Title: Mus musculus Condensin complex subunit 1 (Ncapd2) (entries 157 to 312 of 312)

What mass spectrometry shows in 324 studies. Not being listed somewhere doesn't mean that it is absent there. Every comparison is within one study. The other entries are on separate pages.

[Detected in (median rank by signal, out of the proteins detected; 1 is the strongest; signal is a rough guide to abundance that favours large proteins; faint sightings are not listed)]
distal colon	#3200 of 6000 (1 study)
intestine	#3700 of 7600 (3 studies, 2500 to 5200)
liver	#3600 of 7300 (4 studies, 1600 to 4600)
late 2-cell embryo	#3100 of 5200 (2 studies, 3000 to 3200)
colon epithelium (Mus musculus with Citrobacter rodentium)	#3500 of 6300 (1 study)
mini-oocytes	#3500 of 6000 (1 study)
microglia	#3200 of 4900 (2 studies, 1300 to 5100)
paw skin	#4100 of 6900 (2 studies, 4000 to 4200)
primary neurons	#5200 of 9200 (1 study)

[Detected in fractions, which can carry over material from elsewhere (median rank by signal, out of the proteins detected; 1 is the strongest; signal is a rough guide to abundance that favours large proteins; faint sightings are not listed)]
embryonic fibroblasts, chromatin gradient fraction 4	#40 of 1900 (1 study)
embryonic stem cells, mitotic chromosomes	#68 of 3100 (1 study)
embryonic fibroblasts, chromatin gradient fraction 3	#41 of 990 (1 study)
embryonic fibroblasts, chromatin gradient fraction 2	#95 of 1900 (1 study)
embryonic stem cells, nuclear extract	#280 of 3200 (2 studies, 220 to 340)
early differentiated embryonic stem cells, chromatin	#360 of 4200 (1 study)
epiblast stem cells, chromatin	#400 of 4000 (1 study)
neocortex, 80S ribosomes	#300 of 2200 (1 study)
pancreas, soluble fraction	#420 of 4000 (1 study)
embryonic stem cells, chromatin	#450 of 3500 (3 studies, 420 to 1100)
brain endothelial cells, extracellular vesicles	#640 of 4900 (1 study)
SCLC cells, extracellular vesicles	#460 of 2300 (1 study)
embryonic stem cells, nucleus	#750 of 5400 (2 studies, 260 to 1200)
embryonic stem cells, cytosol	#630 of 3300 (1 study)
pluripotent stem cells, chromatin	#840 of 5600 (1 study)
GT1-7 cells, light organelle pellet	#710 of 3500 (1 study)
J774 macrophages, light membranes	#720 of 3100 (1 study)
mesothelial cells, cytosol	#850 of 4200 (1 study)
C2C12 cells, cytoplasm	#1100 of 6900 (1 study)
GT1-7 cells, mitochondria	#840 of 3400 (1 study)
bone marrow, cytoplasm	#1200 of 7300 (1 study)
C2C12 cells, nucleus	#1200 of 5800 (1 study)
small intestinal epithelial cells, cytosol	#1200 of 4900 (1 study)
bone marrow, membranes	#1700 of 8900 (1 study)
stem cells, chromatin	#1300 of 4300 (1 study)

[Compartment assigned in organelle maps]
nucleus	RAW264.7 cells
cytoplasm	liver

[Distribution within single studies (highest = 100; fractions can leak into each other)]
thymus 100, spleen 4
blastocyst 100, 8-cell embryo 62, morula 57, 4-cell embryo 48, down to MII oocytes 12
bone marrow 100, spleen 80, small intestine 23, stomach 14, down to lung 11
fractions of 4T1 cells: large extracellular vesicles 100, blebbisomes 100, small extracellular vesicles 88, 2800 g pellet 31, down to motile vesicles 15

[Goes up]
LPS + IL-4 stimulation vs naive [primary B cells from mouse lymph nodes, activated in culture]: 14x (n=3)
activated vs naive [primary B cells from mouse lymph nodes]: 2.7x (n=3)
LPS and IL-4 (24 h) vs naive [CD19+ B cells sorted from lymph nodes of adult C57BL/6 mice]: 7.3x (n=3)
anti-CD40 (40 h) vs naive [B cells purified from lymph nodes of adult C57BL/6 mice]: 12x (n=3)
anti-CD40 + IL-4 (40 h) vs naive [B cells purified from lymph nodes of adult C57BL/6 mice]: 35x (n=3)
anti-IgM (40 h) vs naive [B cells purified from lymph nodes of adult C57BL/6 mice]: 53x (n=3)
anti-IgM + anti-CD40 (40 h) vs naive [B cells purified from lymph nodes of adult C57BL/6 mice]: 51x (n=3); this study has 2 more such comparisons
blastocyst vs full-grown oocyte [blastocysts from C57BL/6J female x PWK/PhJ male mice, cultured in vitro from 8-cell embryos vs full-grown oocytes of C57BL/6J female mice]: quantified only in Blastocyst (n=2)
sorafenib vs DMSO [C2C12 mouse myotubes]: 1.5x (n=3)
CD3/CD28 stimulation for 48 h vs not stimulated, Foxk1 knockout [CD8+ T cells from wild-type mice]: 9.2x (n=4)
wild-type C. rodentium-attached cells (6 dpi) vs uninfected [EpCAM+ colonic epithelial cells sorted from distal colon of C57BL/6 mice]: 2.1x (n=3)
CRM12 C. rodentium-attached cells (6 dpi) vs uninfected [EpCAM+ colonic epithelial cells sorted from distal colon of C57BL/6 mice]: 1.9x (n=3)
day 3 vs day 0 of reprogramming, wild-type [mouse embryonic fibroblasts and early iPSC colonies during reprogramming with Yamanaka factors]: 1.6x (n=3)
extracellular lipid IVa vs extracellular Kdo2-lipid A (1 ng/mL, 24 h) [immortalized bone-marrow-derived macrophages from mice]: 1.8x (n=3)
wild-type Citrobacter rodentium infection vs uninfected [intestinal epithelial cells isolated from the colon of mice]: 1.9x (n=2)
late 2-cell embryo vs late 1-cell embryo [mouse oocytes and preimplantation embryos]: 2.3x (n=3)
CDAHFD vs regular chow [liver of mice]: quantified only in CDAHFD (n=6)
2% cholesterol vs none, both Coasy ASO on CDAHFD [liver of mice]: 1.8x (n=6)
HCC recurrence vs no recurrence [distant normal liver tissue of mice with hepatocellular carcinoma]: 2.8x (n=7)
high-fat diet vs normal chow diet [liver of mice]: 1.8x (n=8)
valinomycin vs vehicle [mouse NIH-3T3 fibroblasts]: 1.5x (n=3)
cerulein-induced acute pancreatitis vs sham [pancreas of mice]: quantified only in AP (n=6)
Ube2h conditional knockout vs wild type [sorted blood reticulocytes of mice]: 1.4x (n=3)
Ube2h conditional knockout (Vav1-Cre) vs wild type [sorted blood reticulocytes of mice]: 1.4x (n=3)
Maea conditional knockout (Vav1-Cre) vs wild type [sorted blood reticulocytes of mice]: 1.7x (n=2)
spared nerve injury vs sham surgery, 14 days after [sciatic nerve of 4-week-old female mice]: quantified only in female 4w SNI d14 (n=5)
activated (CD11a-positive) vs control (CD11a-negative) CD4+ T cells, in wild-type mice [flow-sorted splenic CD4+ T cells from Plasmodium chabaudi-infected mice at day 6 of infection]: 4.3x (n=3)

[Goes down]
trametinib plus nintedanib (3 days) vs untreated [secreted proteins in concentrated culture supernatant of mouse 9091 pancreatic cancer cells]: quantified only in 9091 control (n=3)
trametinib plus nintedanib (7 days) vs untreated [secreted proteins in concentrated culture supernatant of mouse 9091 pancreatic cancer cells]: quantified only in 9091 control (n=3)
MYCi361 vs untreated, both activated [primary B cells from mouse lymph nodes]: 2.8x (n=3)
mTOR inhibitor (5 days) vs normal E4.5 [single pre-implantation mouse embryos]: 2.2x (n=4)
FOXO inhibitor vs none, both with L-carnitine under mTOR inhibitor for 5 days [single pre-implantation mouse embryos]: 1.8x (n=5)
4 weeks vs 1 week of age [brain of C57BL/6J mice]: quantified only in 1 week (n=9)
CD3/CD28 activation for 24 h vs non-stimulated, empty vector [primary CD4+ T cells from mice transduced with an empty vector]: 1.6x (n=4)
CD3/CD28 activation for 48 h vs non-stimulated, empty vector [primary CD4+ T cells from mice transduced with an empty vector]: 1.9x (n=4)
C. rodentium-attached vs non-attached cells, wild-type infection at 6 dpi [EpCAM+ colonic epithelial cells sorted from distal colon of C57BL/6 mice]: 1.4x (n=3)
C. rodentium-attached vs non-attached cells, CRM12 infection at 6 dpi [EpCAM+ colonic epithelial cells sorted from distal colon of C57BL/6 mice]: 1.3x (n=3)
ZNG1 mutant vs wild type, both with Beng50 [cultured mouse cells with mutant ZNG1 vs cultured mouse cells with wild-type ZNG1]: 1.5x (n=4)
CYLD-deficient vs wild-type, day 3 of reprogramming [mouse embryonic fibroblasts and early iPSC colonies during reprogramming with Yamanaka factors]: 1.5x (n=3)
RAPIDASH eluate vs sucrose cushion pellet [ribosome-associated proteins enriched by RAPIDASH from mouse E14 embryonic stem cells vs ribosome-containing sucrose cushion pellet from mouse E14 embryonic stem cells]: 2.8x (n=3)
Elp3 knockout vs control, both with 50 nM rapamycin [mouse EPP2 pancreatic cancer cells with doxycycline-induced Cas9]: 1.5x (n=5)
Pam3CSK4 (100 ng/mL, 6 h) vs untreated [immortalized bone-marrow-derived macrophages from mice]: 1.6x (n=3)
extracellular Kdo2-lipid A (1 ng/mL, 24 h) vs untreated [immortalized bone-marrow-derived macrophages from mice]: 1.8x (n=3)
Pam3CSK4 priming then transfected Kdo2-lipid A vs untreated [immortalized bone-marrow-derived macrophages from mice]: 2.3x (n=3)
differentiated enterocyte-like state (Wnt inhibition with IWP-2) vs crypt-like state (Wnt stimulation with CHIR99021) [mini-gut organoids grown from mouse Lgr5+ intestinal stem cells in Matrigel]: 2.4x (n=3)
differentiated (Wnt inhibition, IWP-2) vs crypt-like (Wnt stimulation, CHIR99021) [mini-gut organoids grown in Matrigel from mouse Lgr5+ intestinal stem cells]: 2.4x (n=3)
Mycobacterium tuberculosis infection (MOI 5, 24 h) vs uninfected [J774.2 mouse macrophage cells]: 1.6x (n=3)
Neisseria OMVs (50 µg/mL, 24 h) vs PBS [mouse macrophages in culture]: 1.6x (n=3)
IgE and IL-4 vs untreated [cultured primary mouse mast cells]: 1.6x (n=4)
IgE and IL-33 vs untreated [cultured primary mouse mast cells]: 1.6x (n=4)
IL-4 and IL-33 vs untreated [cultured primary mouse mast cells]: 1.6x (n=4)
IgE, IL-4 and IL-33 vs untreated [cultured primary mouse mast cells]: 1.8x (n=4)
Ndufs4 knockout vs non-targeting control [allograft tumors of mouse melanoma cells grown in C57BL/6 mice]: 1.9x (n=4)
E15.5 vs E14 [neocortex lysate of CD-1 mice]: 2.1x (n=3)
P0 vs E17 [neocortex lysate of CD-1 mice]: 6.7x (n=3)
Ap2m1 knockout (tamoxifen) vs wild type (ethanol) [cultured neural progenitor cells from embryonic mouse telencephalon (Ap2m1 lox/lox CAG-Cre-ER) at day in vitro 3]: 6.9x (n=3)
valinomycin with oleic acid vs valinomycin alone [mouse NIH-3T3 fibroblasts]: quantified only in Valinomycin (n=3)
ERK inhibitor (24 h) vs DMSO [primary myoblasts isolated from mouse gastrocnemius muscle and expanded in culture]: 7.2x (n=3)
IFN-γ activation vs resting [phagosomes isolated from RAW264.7 mouse macrophages]: 2.4x (n=3)
LPS vs untreated, in ROSA control knockout cells [RAW264.7-Dox-Cas9 mouse macrophage cells with Cas9 induced by doxycycline]: 1.7x (n=3)
4 weeks vs 1 week of age [spleen of C57BL/6J mice]: 2.3x (n=10)
8 weeks vs 4 weeks of age [spleen of C57BL/6J mice]: 1.9x (n=10)

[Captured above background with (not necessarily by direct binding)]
CD5-OST pull-down vs wild-type control pull-down, not stimulated [Strep-Tactin pull-downs from short-term expanded primary CD4+ T cells of mice]: 18x (n=3)
CD5-OST pull-down vs wild-type control pull-down, pervanadate for 300 s [Strep-Tactin pull-downs from short-term expanded primary CD4+ T cells of mice]: 8x (n=3)
flow-sorted mitotic chromosomes vs mitotic lysate pellet [mitotic lysate pellet of metaphase-arrested mouse E14Tg2a embryonic stem cells]: 6.1x (n=3)
FLAG-Eif4a2 PTC pull-down vs empty FLAG vector [anti-FLAG pull-downs from Eif4a2-knockout mouse embryonic stem cells]: 3.4x (n=3)
HRP-coated E. coli phagosome labeling vs unlabeled E. coli control [phagosome lumen proximity-labeling pull-downs from immortalized mouse bone marrow-derived macrophages]: 2.3x (n=3)

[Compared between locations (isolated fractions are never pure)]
MoVes vs small EVs [extracellular vesicles from mouse 4T1 breast cancer cells]: 3.6x lower (n=3)
MoVes vs large EVs [extracellular vesicles from mouse 4T1 breast cancer cells]: 5.4x lower (n=3)
villi vs crypts, both pair-fed [Mus musculus]: 2.5x lower (n=7)
nucleus vs cytosol [mouse neural stem cells]: 2x lower (n=4)
TIS vs parental cell lysate [Mus musculus T-cell blasts]: 3.8x lower (n=3)
exosomes vs parental cell lysate [Mus musculus T-cell blasts]: 5.8x lower (n=3)
exosomes vs parental cell lysate [Mus musculus T-cell blasts]: 5.1x lower (n=3)
thymus vs spleen [Mus musculus]: 23x higher (n=3)

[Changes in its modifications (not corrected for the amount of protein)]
S1300 phosphorylation (Q8K2Z4): JAK2 V617F vs wild-type JAK2, both untreated [mouse Ba/F3 pro-B cells expressing JAK2]: quantified only in V617F untreated (n=4)
S1300 phosphorylation (Q8K2Z4): etoposide (0.5 µM, 4 h) vs untreated [mouse embryonic stem cells grown in SILAC medium]: 5.2x higher (n=2)
S1320 phosphorylation (Q8K2Z4): ruxolitinib and EPO vs EPO alone, wild-type JAK2 [mouse Ba/F3 pro-B cells expressing JAK2]: 12x lower (n=4)
S1320 phosphorylation (Q8K2Z4): Ybx1 shRNA knockdown vs non-targeting shRNA [mouse Ba/F3 pro-B cells expressing JAK2 V617F]: 1.6x lower (n=4)
S1320 phosphorylation (Q8K2Z4): quizartinib (24 h) vs untreated [mouse Ba/F3 cells expressing FLT3-ITD with the insertion in the juxtamembrane domain]: 4.3x lower (n=4)
S1320 phosphorylation (Q8K2Z4): quizartinib (24 h) vs untreated [mouse Ba/F3 cells expressing FLT3-ITD with the insertion in the tyrosine kinase domain]: 5.6x lower (n=4)
S1320 phosphorylation (Q8K2Z4): 5 min of epiblast-like cell induction vs untreated [mouse embryonic stem cells (E14TG2a) differentiated towards epiblast-like cells]: 5.7x higher (n=4)
S1320 phosphorylation (Q8K2Z4): 30 min of epiblast-like cell induction vs untreated [mouse embryonic stem cells (E14TG2a) differentiated towards epiblast-like cells]: 8.9x higher (n=4)
S1320 phosphorylation (Q8K2Z4): 1 h of epiblast-like cell induction vs untreated [mouse embryonic stem cells (E14TG2a) differentiated towards epiblast-like cells]: 5.3x higher (n=4)
S1320 phosphorylation (Q8K2Z4): 4OHT induction of cRAF-ErT2 (2 h) vs non-induced, both with DMSO [Erk1-knockout, Erk2-null mouse embryonic stem cells expressing analogue-sensitive Erk2 Q103A and inducible cRAF-ErT2]: 2.8x higher (n=3)
S1320 phosphorylation (Q8K2Z4): 1-NM-PP1 vs DMSO pretreatment, both with 4OHT induction [Erk1-knockout, Erk2-null mouse embryonic stem cells expressing analogue-sensitive Erk2 Q103A and inducible cRAF-ErT2]: 1.7x lower (n=3)
S1320 phosphorylation (UID73700): 0.1 Gy X-rays vs unirradiated, 24 h after irradiation [mouse IB10 embryonic stem cells]: 2x higher (n=6)
S1320 phosphorylation (Q8K2Z4): Fgfr2 lacking exon 18 fused to Bicc1 vs full-length Fgfr2 fused to Bicc1 [mouse NMuMG mammary epithelial cells stably expressing the indicated construct]: 1.8x higher (n=3)
S1323 phosphorylation (Q8K2Z4): JAK2 V617F vs wild-type JAK2, both untreated [mouse Ba/F3 pro-B cells expressing JAK2]: 1.6x higher (n=4)
S1323 phosphorylation (Q8K2Z4): ruxolitinib and EPO vs EPO alone, wild-type JAK2 [mouse Ba/F3 pro-B cells expressing JAK2]: 1.7x lower (n=4)
S1323 phosphorylation (Q8K2Z4): 5 min of epiblast-like cell induction vs untreated [mouse embryonic stem cells (E14TG2a) differentiated towards epiblast-like cells]: 2.8x higher (n=4)
S1323 phosphorylation (Q8K2Z4): 30 min of epiblast-like cell induction vs untreated [mouse embryonic stem cells (E14TG2a) differentiated towards epiblast-like cells]: 4x higher (n=4)
S1323 phosphorylation (Q8K2Z4): 1 h of epiblast-like cell induction vs untreated [mouse embryonic stem cells (E14TG2a) differentiated towards epiblast-like cells]: 2.3x higher (n=4)
S1323 phosphorylation (Q8K2Z4): 4OHT induction of cRAF-ErT2 (2 h) vs non-induced, both with DMSO [Erk1-knockout, Erk2-null mouse embryonic stem cells expressing analogue-sensitive Erk2 Q103A and inducible cRAF-ErT2]: 1.4x higher (n=3)
S1323 phosphorylation (Q8K2Z4): p38a deletion (4-hydroxytamoxifen) vs ethanol vehicle [mouse mammary tumour cells with a conditional p38a (Mapk14) allele, SILAC-labelled cultures, phosphopeptide-enriched]: 1.5x lower (n=7)
S1323 phosphorylation (Q8K2Z4): BVD-523 vs no inhibitor, Erk1 R84S, day 3 [mouse NIH3T3 cell clones stably expressing human Erk1]: 3.6x lower (n=3)
S1361 and/or S1362 phosphorylation (Q8K2Z4): JAK2 V617F vs wild-type JAK2, both untreated [mouse Ba/F3 pro-B cells expressing JAK2]: quantified only in V617F untreated (n=4)
S571 and/or T584 phosphorylation (Q8K2Z4): ruxolitinib and EPO vs EPO alone, wild-type JAK2 [mouse Ba/F3 pro-B cells expressing JAK2]: 1.8x higher (n=4)
S575 phosphorylation (Q8K2Z4): ruxolitinib and EPO vs EPO alone, wild-type JAK2 [mouse Ba/F3 pro-B cells expressing JAK2]: 3.8x higher (n=4)
S586 phosphorylation (Q8K2Z4): HBSS starvation (1 h) vs fed DMEM, in ULK1-re-expressing cells [ULK1/ULK2 double knockout mouse embryonic fibroblasts]: 1.8x higher (n=5)
S589 phosphorylation (Q8K2Z4): JAK2 V617F vs wild-type JAK2, both untreated [mouse Ba/F3 pro-B cells expressing JAK2]: 1.9x higher (n=4)
S589 phosphorylation (Q8K2Z4): HBSS starvation (1 h) vs fed DMEM, in ULK1-re-expressing cells [ULK1/ULK2 double knockout mouse embryonic fibroblasts]: 1.6x higher (n=5)
S598 phosphorylation (Q8K2Z4): JAK2 V617F vs wild-type JAK2, both untreated [mouse Ba/F3 pro-B cells expressing JAK2]: 2.8x higher (n=4)
S598 phosphorylation (Q8K2Z4): ruxolitinib and EPO vs EPO alone, wild-type JAK2 [mouse Ba/F3 pro-B cells expressing JAK2]: 2x higher (n=4)
S598 phosphorylation (Q8K2Z4): HBSS starvation (1 h) vs fed DMEM, in ULK1-re-expressing cells [ULK1/ULK2 double knockout mouse embryonic fibroblasts]: 1.8x higher (n=5)
T1319 phosphorylation (Q8K2Z4): TNF vs untreated, both insulin-stimulated [mouse 3T3-L1 adipocytes differentiated in culture]: 5.6x higher (n=4)
T1319 phosphorylation (Q8K2Z4): dexamethasone vs untreated, both unstimulated [mouse 3T3-L1 adipocytes differentiated in culture]: 5x lower (n=4)
T1319 phosphorylation (Q8K2Z4): TNF vs untreated, both unstimulated [mouse 3T3-L1 adipocytes differentiated in culture]: 2.5x higher (n=4)
T1319 phosphorylation (Q8K2Z4): JAK2 V617F vs wild-type JAK2, both untreated [mouse Ba/F3 pro-B cells expressing JAK2]: 12x higher (n=4)
T1319 phosphorylation (Q8K2Z4): EPO vs untreated, wild-type JAK2 [mouse Ba/F3 pro-B cells expressing JAK2]: 7.6x higher (n=4)
T1319 phosphorylation (Q8K2Z4): 4OHT induction of cRAF-ErT2 (2 h) vs non-induced, both with DMSO [Erk1-knockout, Erk2-null mouse embryonic stem cells expressing analogue-sensitive Erk2 Q103A and inducible cRAF-ErT2]: 2.2x higher (n=3)
T1319 phosphorylation (Q8K2Z4): 1-NM-PP1 vs DMSO pretreatment, both with 4OHT induction [Erk1-knockout, Erk2-null mouse embryonic stem cells expressing analogue-sensitive Erk2 Q103A and inducible cRAF-ErT2]: 1.4x lower (n=3)
T1329 phosphorylation (Q8K2Z4): Ybx1 shRNA knockdown vs non-targeting shRNA [mouse Ba/F3 pro-B cells expressing JAK2 V617F]: 1.7x higher (n=4)
T1329 phosphorylation (Q8K2Z4): etoposide (0.5 µM, 4 h) vs untreated [mouse embryonic stem cells grown in SILAC medium]: 5.3x lower (n=2)
T1329 phosphorylation (Q8K2Z4): 4OHT induction of cRAF-ErT2 (2 h) vs non-induced, both with DMSO [Erk1-knockout, Erk2-null mouse embryonic stem cells expressing analogue-sensitive Erk2 Q103A and inducible cRAF-ErT2]: 1.5x higher (n=3)
T1342 phosphorylation (Q8K2Z4): 4OHT induction of cRAF-ErT2 (2 h) vs non-induced, both with DMSO [Erk1-knockout, Erk2-null mouse embryonic stem cells expressing analogue-sensitive Erk2 Q103A and inducible cRAF-ErT2]: 1.8x higher (n=3)